**Chtf8 Chromosome transmission fidelity protein 8 homolog in Mus musculus**

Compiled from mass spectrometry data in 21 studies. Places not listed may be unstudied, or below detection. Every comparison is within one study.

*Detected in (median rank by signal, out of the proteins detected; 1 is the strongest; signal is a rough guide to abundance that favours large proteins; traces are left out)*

  embryonic stem cells	rank 3000 of 6000 (4 studies, 910 to 4900)
  CD4+ T cells	rank 3100 of 5900 (2 studies, 3000 to 3100)
  pluripotent stem cells	rank 4000 of 7000 (1 study)
  T cells	rank 4800 of 7400 (1 study)
  embryonic fibroblasts	rank 5000 of 7700 (3 studies, 4600 to 6100)
  blood progenitor cells	rank 5500 of 8300 (1 study)

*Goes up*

  anti-IgM (40 h) vs naive — B cells purified from lymph nodes of adult C57BL/6 mice — quantified only in IgM (n=3)
  120 h vs 0 h — mouse embryonic stem cell-derived gastruloids — quantified only in 120 h (n=3)
  Slc6a6 (TauT) knockout vs wild type — Lin-negative leukemia stem cells sorted from spleens of leukemic mice — 1.5× (n=5)

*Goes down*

  GATA-2 -77 enhancer mutant vs wild type — FACS-sorted blood progenitor cells from mice — 1.7× (n=3)
  CD3/CD28 activation for 48 h vs non-stimulated, empty vector — primary CD4+ T cells from mice transduced with an empty vector — 1.7× (n=4)
  Elp3 knockout vs control, both with 50 nM rapamycin — mouse EPP2 pancreatic cancer cells with doxycycline-induced Cas9 — 1.7× (n=5)
  postnatal day 15 vs day 10 — oocytes isolated from mouse ovaries — quantified only in P10 (n=6)
  LPS vs untreated, in ROSA control knockout cells — RAW264.7-Dox-Cas9 mouse macrophage cells with Cas9 induced by doxycycline — 2.6× (n=3)
  early pachytene vs zygotene spermatocytes — sorted male germ cells from mouse testis — 1.8× (n=3)

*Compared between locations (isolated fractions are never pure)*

  lung vs liver — Mus musculus membranes — quantified only in Liver untreated (n=3)